# MRPL50, Large ribosomal subunit protein mL50, Sus scrofa [I3L9H6]

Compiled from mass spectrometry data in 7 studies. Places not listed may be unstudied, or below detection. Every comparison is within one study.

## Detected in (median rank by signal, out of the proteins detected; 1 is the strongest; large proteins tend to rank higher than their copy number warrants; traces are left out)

  anterior pituitary cells: #800 of 6400 (1 study)
  heart left ventricle: #1700 of 3500 (1 study)
  pancreatic ductal organoids: #3200 of 8300 (1 study)
  longissimus dorsi muscle: #2800 of 5100 (1 study)
  pancreas: #3200 of 6500 (2 studies, 2700 to 3600)
  liver: #3000 of 5600 (1 study)

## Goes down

  6 months vs 0 months old, large-body Lijiang pigs — longissimus dorsi muscle of large-body Lijiang pigs — 1.6-fold (n=3)
  6 months vs 0 months old, small-body Lijiang pigs — longissimus dorsi muscle of small-body Lijiang pigs — 1.9-fold (n=3)